== CNAG_04027 (Uncharacterized protein), Cryptococcus neoformans ==

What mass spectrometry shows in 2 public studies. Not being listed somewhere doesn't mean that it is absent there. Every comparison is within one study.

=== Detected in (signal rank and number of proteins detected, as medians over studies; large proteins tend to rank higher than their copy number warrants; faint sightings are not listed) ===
  cultured cells — no. 750 of 4400 (1 study)

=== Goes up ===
  Cryptococcus neoformans KN99 cells | DMEM at 37°C and 5% CO2 vs YPD at 30°C, wild type | quantified only in WT DMEM (n=4)

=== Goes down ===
  Cryptococcus neoformans serotype A strains cultured in YPD broth | latent isolate UgCl223 vs reference strain KN99α | 2x (n=4)